**Polar metabolites in E12.5 mouse embryonic cerebrospinal fluid after maternal saline injection (HILIC positive mode)**

Embryonic cerebrospinal fluid was drawn from E12.5 mouse embryos three hours after their mother received a control saline injection. The fluid fills the developing brain ventricles and supplies signals and nutrients to neural progenitors. Methanol extracts were analysed by HILIC with positive-mode Orbitrap mass spectrometry.

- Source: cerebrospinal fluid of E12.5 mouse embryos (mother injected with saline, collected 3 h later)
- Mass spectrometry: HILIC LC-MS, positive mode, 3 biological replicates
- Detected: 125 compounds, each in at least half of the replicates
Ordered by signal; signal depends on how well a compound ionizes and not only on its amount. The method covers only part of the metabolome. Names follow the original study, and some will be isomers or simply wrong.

1. Betaine
2. Creatine
3. Carnitine
4. Proline
5. Pantothenic acid
6. Glutamine
7. Pyroglutamic acid
8. CAR 2:0
9. Lysine
10. Phenylalanine
11. Methionine sulfoxide
12. Histidine
13. Leucine
14. Pipecolic acid
15. Stachydrine
16. Choline
17. Valine
18. Hypoxanthine
19. Dimethylarginine
20. Homoarginine
21. Threonine
22. Creatinine
23. Alanine
24. 4-Aminobenzoic acid
25. Isoleucine
26. N6-Methyllysine
27. N2-Acetylornithine
28. Tyrosine
29. Taurine
30. gamma-Glu-Gln
31. 1-Methylhistidine
32. 3-Methylhistidine
33. Glycerophosphocholine
34. Tryptophan
35. CAR 4:0
36. trans-3-Indoleacrylic acid
37. Cytosine
38. N6,N6,N6-Trimethyllysine
39. Nicotinamide
40. Methionine
41. Citrulline
42. Cytidine
43. Phosphocholine
44. CAR 3:0
45. 4-(Methylthio)-2-oxobutyric acid
46. 4-Methyleneglutamine
47. Formiminoglutamic acid
48. Deoxycarnitine
49. Dimethylglycine
50. 1-Amino-2-propanol
51. CAR 5:0
52. Serine
53. Tilarginine
54. Asparagine
55. Thymine
56. N1-Methyl-2-pyridone-5-carboxamide
57. 2-Hydroxycinnamic acid
58. Ornithine
59. 2-Formylphenylformamide
60. Homocitrulline
61. Vinylglycine
62. Lysine lactam
63. S-Adenosylmethionine
64. 2,6-Diaminopimelic acid
65. Thiamine
66. 4-Guanidinobutanoic acid
67. Fructoselysine
68. Prolylglycine
69. Kynurenine
70. 3-Ureidopropionic acid
71. Argininosuccinic acid
72. N-Acetyllysine
73. Pro-Hyp
74. Guanidoacetic acid
75. Guanine
76. 7-Methylguanosine
77. Prolinamide
78. Allysine
79. 1-Methyladenosine
80. Ala-Leu
81. Imidazoleacetic acid riboside
82. Cystine
83. 4-Hydroxybenzaldehyde
84. beta-Alanine
85. SM 34:1;O2
86. Cysteine-glutathione disulfide
87. 5-Guanidinovaleric acid
88. Succinyladenosine
89. LPC 16:1
90. Deoxycytidine
91. N,N-Dimethylarginine
92. Coumarin
93. N-Acetylarginine
94. Prolylleucine
95. Inosine
96. Sarcosine
97. AMP
98. Benzoxazolone
99. Citric acid
100. 1-Carbapenem-3-carboxylic acid
101. 3-Methylinosine
102. Guanidinosuccinic acid
103. Uracil
104. Glycerol 3-phosphate
105. Phosphoethanolamine
106. Riboflavin
107. Glycerophosphoinositol
108. Glycine
109. Guanosine
110. Glutathione disulfide
111. Saccharopine
112. Aspartic acid
113. S-Adenosylhomocysteine
114. N-Acetylasparagine
115. UMP
116. GMP
117. 5,10-Methylenetetrahydrofolic acid
118. Thiamine monophosphate
119. Xanthosine
120. Ophthalmic acid
121. Coenzyme A
122. NAD+
123. CMP
124. Acetyl-CoA
125. Fructose 1,6-bisphosphate

The profile is led by betaine, creatine and carnitine, followed by proline, pantothenic acid and glutamine, with free amino acids making up much of the remainder. Embryonic CSF volumes are tiny, so small amounts of blood or tissue picked up during collection could add to the signal.